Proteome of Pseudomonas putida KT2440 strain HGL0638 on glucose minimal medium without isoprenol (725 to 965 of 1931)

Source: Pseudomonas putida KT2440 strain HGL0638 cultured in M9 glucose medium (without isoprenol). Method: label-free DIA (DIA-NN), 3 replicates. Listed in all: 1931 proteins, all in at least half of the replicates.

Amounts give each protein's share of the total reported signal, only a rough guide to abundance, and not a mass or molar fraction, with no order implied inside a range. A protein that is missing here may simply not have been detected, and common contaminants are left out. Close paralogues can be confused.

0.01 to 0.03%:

| gene | protein name |
| --- | --- |
| agmR | Glycerol metabolism activator |
| algQ | Transcriptional regulatory protein AlgQ |
| allE | S-ureidoglycine aminohydrolase |
| anr |  |
| ansB | Glutaminase-asparaginase |
| apt | Adenine phosphoribosyltransferase |
| argC2 | N-acetyl-gamma-glutamyl-phosphate reductase 2 |
| aroH | Phospho-2-dehydro-3-deoxyheptonate aldolase |
| astA-II | Arginine N-succinyltransferase, subunit alpha |
| atpB | ATP synthase subunit a |
| betB | Betaine aldehyde dehydrogenase |
| betT-III | Choline/carnitine/betaine transporter BetTC |
| bioA | Adenosylmethionine-8-amino-7-oxononanoate aminotransferase |
| bioB | Biotin synthase |
| cafA |  |
| calB | Aldehyde dehydrogenase |
| cc | Cytochrome c4 |
| ccmF | Holocytochrome c synthetase |
| ccoN-II | cytochrome-c oxidase |
| cheB1 | Protein-glutamate methylesterase/protein-glutamine glutaminase of group 1 operon |
| cheR2 | Chemotaxis protein methyltransferase Cher2 |
| chrR | Quinone reductase |
| coaBC |  |
| cpoB | Cell division coordinator CpoB |
| cti | Esterified fatty acid cis/trans isomerase |
| cyaY | Iron-sulfur cluster assembly protein CyaY |
| cysM | Cysteine synthase |
| dacB | D-alanyl-D-alanine carboxypeptidase |
| dapE | Succinyl-diaminopimelate desuccinylase |
| darP | Dual-action ribosomal maturation protein DarP |
| def1 | Peptide deformylase 1 |
| dnaB | Replicative DNA helicase |
| dnaE |  |
| dnaX | DNA polymerase III subunit gamma/tau |
| dppA-II | Dipeptide ABC transporter-periplasmic binding protein |
| dxs | 1-deoxy-D-xylulose-5-phosphate synthase |
| engB | Probable GTP-binding protein EngB |
| fabF | 3-oxoacyl-[acyl-carrier-protein] synthase 2 |
| fabZ | 3-hydroxyacyl-[acyl-carrier-protein] dehydratase FabZ |
| fimV | Motility protein fimV |
| fkpB | Peptidyl-prolyl cis-trans isomerase |
| fleN |  |
| fliM | Flagellar motor switch protein FliM |
| fliN | Flagellar motor switch protein FliN |
| folE1 | GTP cyclohydrolase 1 1 |
| folP | Dihydropteroate synthase |
| fruB | phosphoenolpyruvate--protein phosphotransferase |
| fruR |  |
| gcd | Quinoprotein glucose dehydrogenase |
| gcvH2 | Glycine cleavage system H protein 2 |
| glmS | Glutamine--fructose-6-phosphate aminotransferase [isomerizing] |
| glpE | Thiosulfate sulfurtransferase GlpE |
| gltL | Glutamate / aspartate ABC transporter-ATP binding subunit |
| glxR | Tartronate semialdehyde reductase |
| gmhA | Phosphoheptose isomerase |
| gmk | Guanylate kinase |
| gshA | Glutamate--cysteine ligase |
| hemC | Porphobilinogen deaminase |
| hemH | Ferrochelatase |
| hisH | Imidazole glycerol phosphate synthase subunit HisH |
| hslV | ATP-dependent protease subunit HslV |
| hupA | DNA-binding protein HU-alpha |
| ibpA | Small heat shock protein IbpA |
| ilvA-II | L-threonine dehydratase |
| katG | Catalase-peroxidase |
| kdsA2 | 2-dehydro-3-deoxyphosphooctonate aldolase 2 |
| kdsB | 3-deoxy-manno-octulosonate cytidylyltransferase |
| kdsD | Arabinose 5-phosphate isomerase |
| lipB | Octanoyltransferase |
| lptA | Lipopolysaccharide export system protein LptA |
| lpxA | Acyl-[acyl-carrier-protein]--UDP-N-acetylglucosamine O-acyltransferase |
| ltaE | L-threonine aldolase |
| minE | Cell division topological specificity factor |
| mlaF | Intermembrane phospholipid transport system ATP-binding protein MlaF |
| mnmA | tRNA-specific 2-thiouridylase MnmA |
| mnmE | tRNA modification GTPase MnmE |
| moaC | Cyclic pyranopterin monophosphate synthase |
| mrcA | Penicillin-binding protein 1A |
| msrA | Peptide methionine sulfoxide reductase MsrA |
| mucB | Sigma factor AlgU regulatory protein MucB |
| nfnB | 6,7-dihydropteridine reductase |
| nudE | ADP-sugar pyrophosphorylase |
| nudF | ADP-ribose pyrophosphatase |
| nuoE | NADH-quinone oxidoreductase subunit E |
| nuoH | NADH-quinone oxidoreductase subunit H |
| nusB | Transcription antitermination protein NusB |
| omlA |  |
| opdP | Glycine-glutamate dipeptide porin |
| opdT-I | Tyrosine-specific outer membrane porin D |
| opgH | Glucans biosynthesis glucosyltransferase H |
| oxyR | Oxidative and nitrosative stress transcriptional dual regulator |
| paaH |  |
| panB | 3-methyl-2-oxobutanoate hydroxymethyltransferase |
| pcaR | Transcription regulatory protein (Pca regulon) |
| pepP | Xaa-Pro aminopeptidase |
| pet | Aminopyrimidine aminohydrolase |
| phnA |  |
| phoP | Two component system DNA-binding transcriptional dual regulator |
| pilH | Protein PilH |
| pip | Proline iminopeptidase |
| ppiA | Peptidyl-prolyl cis-trans isomerase |
| PP_0017 | Transcriptional regulator |
| PP_0116 | Lipoprotein |
| PP_0120 | High-affinity zinc uptake system protein ZnuA |
| PP_0181 | TIGR02647 family protein |
| PP_0188 | Uroporphyrin-III C-methyltransferase |
| PP_0285 | Probable Fe(2+)-trafficking protein |
| PP_0412 | Polyamine ABC transporter, periplasmic polyamine-binding protein |
| PP_0584 | Methyl-accepting chemotaxis transducer |
| PP_0599 | Paraquat-inducible protein B |
| PP_0657 | Amino acid ABC transporter, periplasmic amino acid-binding protein |
| PP_0725 | Conserved hypothetical TPR repeat protein |
| PP_0738 | Short-chain dehydrogenase |
| PP_0747 | Hypoxanthine-guanine phosphoribosyltransferase |
| PP_0759 | Peptidase M48 domain-containing protein |
| PP_0766 | DUF1329 domain-containing protein |
| PP_0768 | Response regulator/TPR domain protein |
| PP_0769 | histidine kinase |
| PP_0852 | Transcriptional regulator, Cro/CI family |
| PP_0858 | Methionine/glutamine aminotransferase |
| PP_0909 | Imelysin-like domain-containing protein |
| PP_0973 | Nucleoid-associated protein PP_0973 |
| PP_1113 | cysteine synthase |
| PP_1204 | Lipoprotein |
| PP_1207 | HIT domain-containing protein |
| PP_1232 | Putative beta-barrel assembly-enhancing protease |
| PP_1235 | thioredoxin-dependent peroxiredoxin |
| PP_1309 | Z-ring associated protein G |
| PP_1358 | Heme iron utilization protein |
| PP_1392 | NAD-binding protein |
| PP_1476 | YaeQ family protein |
| PP_1478 | Xenobiotic reductase |
| PP_1658 | Nucleoprotein/polynucleotide-associated enzyme |
| PP_1663 | Dehydrogenase |
| PP_1666 | DUF2066 domain-containing protein |
| PP_1752 | Polyphosphate kinase-2-related domain-containing protein |
| PP_1791 | Aldolase/synthase |
| PP_1821 | Glutathione S-transferase family protein |
| PP_1908 | Peptidase |
| PP_1987 | Methlytransferase, UbiE/COQ5 family |
| PP_2099 | DUF469 domain-containing protein |
| PP_2161 | Chromosome partitioning protein ParA |
| PP_2164 | PilZ domain-containing protein |
| PP_2182 | ProQ/FinO domain-containing protein |
| PP_2223 | Uncharacterized protein |
| PP_2323 | N-acetyltransferase domain-containing protein |
| PP_2355 | Response regulator receiver protein |
| PP_2396 | DUF4174 domain-containing protein |
| PP_2422 | Carboxymuconolactone decarboxylase-like domain-containing protein |
| PP_2442 | UPF0502 protein PP_2442 |
| PP_2486 | NADH-dependent flavin oxidoreductase, Oye family |
| PP_2663 | GfdT protein |
| PP_2666 | Rhodanese domain-containing protein |
| PP_2677 | Quinoprotein dehydrogenase-associated SoxYZ-like carrier |
| PP_2678 | Hydrolase |
| PP_2827 | Alcohol dehydrogenase, zinc-containing |
| PP_2867 | Pyridine nucleotide-disulphide oxidoreductase family protein |
| PP_2932 | Amidase family protein |
| PP_2947 | Transcriptional regulator MvaT, P16 subunit |
| PP_2950 | Nuclear transport factor 2 family protein |
| PP_3157 | Histidinol-phosphatase |
| PP_3186 | Aminopyrimidine aminohydrolase |
| PP_3234 | Heat shock protein, HSP20 family |
| PP_3491 | 3-hydroxyisobutyryl-CoA hydrolase |
| PP_3547 | 2,3-dihydroxy-2,3-dihydro-p-cumate dehydrogenase |
| PP_3603 | Transcriptional regulator, GntR family |
| PP_3622 | Isoquinoline 1-oxidoreductase, beta subunit |
| PP_3904 | Uncharacterized protein |
| PP_3909 | Uncharacterized protein |
| PP_3924 | SCP2 domain-containing protein |
| PP_4018 | Acetyltransferase, GNAT family |
| PP_4104 | Glutathione S-transferase family protein |
| PP_4198 | OmpA family protein |
| PP_4268 | Nucleoid-associated protein PP_4268 |
| PP_4315 | Enzyme |
| PP_4319 | Lipoprotein |
| PP_4393 | Chemotaxis protein |
| PP_4476 | Topoisomerase II |
| PP_4515 | Transcriptional regulator, MarR family |
| PP_4517 | YecA family protein |
| PP_4552 | MaoC-like domain-containing protein |
| PP_4562 | Uncharacterized protein |
| PP_4633 | SMc04008-like domain-containing protein |
| PP_4682 | Uncharacterized protein |
| PP_4692 | Aminotransferase |
| PP_4720 | RNA binding protein |
| PP_4770 | DUF2076 domain-containing protein |
| PP_4849 | DnaK protein |
| PP_4871 | Cytokinin riboside 5'-monophosphate phosphoribohydrolase |
| PP_4911 | ABC-type transport auxiliary lipoprotein component domain-containing protein |
| PP_4931 | FAD dependent oxidoreductase domain-containing protein |
| PP_5007 | Polyhydroxyalkanoate granule-associated protein GA2 |
| PP_5055 | Sulfurtransferase |
| PP_5090 | Cell division protein |
| PP_5126 | HDOD domain-containing protein |
| PP_5311 | Signal transduction protein |
| PP_5324 | Response regulator |
| PP_5353 | Tim44-like domain-containing protein |
| PP_5378 | Metal-binding protein |
| PP_5391 | Uncharacterized protein |
| prpF | Aconitate isomerase |
| pta | Phosphate acetyltransferase |
| pydA | dihydrouracil dehydrogenase (NAD(+)) |
| pyrR | Pyrimidine operon regulatory protein/uracil phosphoribosyltransferase |
| quiP | Acyl-homoserine lactone acylase QuiP |
| rhlE-I | DEAD-box ATP-dependent RNA helicase RhpA |
| ribF | Riboflavin biosynthesis protein |
| rlmB | 23S rRNA (guanosine-2'-O-)-methyltransferase RlmB |
| rlmI | Ribosomal RNA large subunit methyltransferase I |
| rlmL | Ribosomal RNA large subunit methyltransferase K/L |
| rmlA |  |
| rmlC |  |
| rpiA | Ribose-5-phosphate isomerase A |
| rpmD | Large ribosomal subunit protein uL30 |
| rpoE | RNA polymerase sigma factor |
| rsmG | Ribosomal RNA small subunit methyltransferase G |
| rsmI | Ribosomal RNA small subunit methyltransferase I |
| sdhD | Succinate dehydrogenase hydrophobic membrane anchor subunit |
| ssb | Single-stranded DNA-binding protein |
| tauD | Alpha-ketoglutarate-dependent taurine dioxygenase |
| trhO | tRNA uridine(34) hydroxylase |
| trmA | tRNA/tmRNA (uracil-C(5))-methyltransferase |
| trmB | tRNA (guanine-N(7)-)-methyltransferase |
| trpD | Anthranilate phosphoribosyltransferase |
| tsaD | tRNA N6-adenosine threonylcarbamoyltransferase |
| ttg2F | BolA family protein |
| ttgB | Probable efflux pump membrane transporter TtgB |
| ugpQ | Glycerophosphoryl diester phosphodiesterase |
| uvrD | DNA helicase II |
| waaP | Lipopolysaccharide core heptose(I) kinase |
| xanA |  |
| xenA | XenA |
| xthA | Exodeoxyribonuclease III / apurinic/apyrimidinic endodeoxyribonuclease VI |
| ybgI | GTP cyclohydrolase 1 type 2 homolog |
| ybiT | Probable ATP-binding protein YbiT |
| ycaO | Cofactor of beta-methylthiolation of ribosomal protein S12 |
| yciH | Translation-related factor |
| yciK | Oxidoreductase |
| ydfG | 3-hydroxy acid dehydrogenase, NADP-dependent / malonic semialdehyde reductase |
| yheS | Probable ATP-binding protein YheS |
| zinU | P-loop guanosine triphosphatase-dependent zinc chaperone |